## Methylphosphate

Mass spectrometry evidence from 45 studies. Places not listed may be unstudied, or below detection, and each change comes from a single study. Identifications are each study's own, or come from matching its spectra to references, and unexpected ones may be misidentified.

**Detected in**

- blood serum (Mus musculus) [5 studies]
- skeletal muscle (Bos taurus) [3 studies]
- feces (Homo sapiens) [3 studies]
- cecal contents (Mus musculus) [3 studies]
- blood plasma (Homo sapiens) [2 studies]
- blood serum (Homo sapiens) [2 studies]
- skeletal muscle (Mus musculus) [2 studies]
- heart (Mus musculus) [2 studies]
- lung (Mus musculus) [2 studies]
- blood plasma (Mus musculus) [2 studies]
- colon contents (Mus musculus) [2 studies]
- heart (Rattus norvegicus) [2 studies]
- right ventricle (Rattus norvegicus) [2 studies]
- edible part (Beta vulgaris) [1 study]
- biceps femoris muscle (Canis lupus familiaris) [1 study]
- long digital extensor muscle (Canis lupus familiaris) [1 study]
- MDCK cells (Canis lupus familiaris) [1 study]
- edible part (Daucus carota) [1 study]
- scalp (Homo sapiens) [1 study]
- blood serum (Homo sapiens with Plasmodium falciparum) [1 study]
- liver (Homo sapiens) [1 study]
- fallopian tube epithelial cells (Homo sapiens) [1 study]
- ovarian cancer cells (Homo sapiens) [1 study]
- red blood cells (Homo sapiens) [1 study]
- edible part (Lactuca sativa) [1 study]
- hindbrain (Mus musculus) [1 study]
- heart left ventricle (Mus musculus) [1 study]
- liver (Mus musculus) [1 study]
- cecal contents (Mus musculus with Clostridioides difficile) [1 study]
- blood (Mus musculus) [1 study]
- feces (Mus musculus) [1 study]
- cecum (Mus musculus with Escherichia coli) [1 study]
- cecum (Mus musculus) [1 study]
- spleen B cells (Mus musculus) [1 study]
- cultured kidney cells (Mus musculus) [1 study]
- colon mucosa (Mus musculus) [1 study]
- stomach contents (Mus musculus) [1 study]
- proximal small intestine contents (Mus musculus) [1 study]
- mid small intestine contents (Mus musculus) [1 study]
- distal small intestine contents (Mus musculus) [1 study]
- gastrocnemius muscle (Mus musculus) [1 study]
- edible part (Musa acuminata) [1 study]
- leaf (Nicotiana tabacum) [1 study]
- leaf (Nicotiana tabacum with Cucumber mosaic virus) [1 study]
- edible part (Ocimum basilicum) [1 study]
- edible part (Phaseolus vulgaris) [1 study]
- fruit (Phoenix dactylifera) [1 study]
- edible part (Prunus persica) [1 study]
- edible part (Pyrus communis) [1 study]
- brain (Rattus norvegicus) [1 study]
- liver (Rattus norvegicus) [1 study]
- hippocampus (Rattus norvegicus) [1 study]
- edible part (Spinacia oleracea) [1 study]
- liver (Sus scrofa) [1 study]
- edible part (Zea mays) [1 study]
- feces (microbial community with Homo sapiens) [1 study]

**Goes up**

- db/db diabetic vs db/m control, both at night (ZT17) [EDTA blood plasma of 10-month-old male db/db mice vs EDTA blood plasma of 10-month-old male db/m mice]: 1.7-fold (n=3)
- 30 h after C. difficile challenge vs before challenge [cecal content of cefoperazone-treated adult C57BL/6 mice]: 7.5-fold (n=7)
- amoxicillin vs vehicle [luminal contents of the cecum of C57BL/6 mice]: 2.2-fold (n=6)
- amoxicillin vs vehicle [luminal contents of the colon of C57BL/6 mice]: 2.9-fold (n=5)
- Exoc5 knockdown vs control [canine MDCK kidney cells]: 2.7-fold (n=6)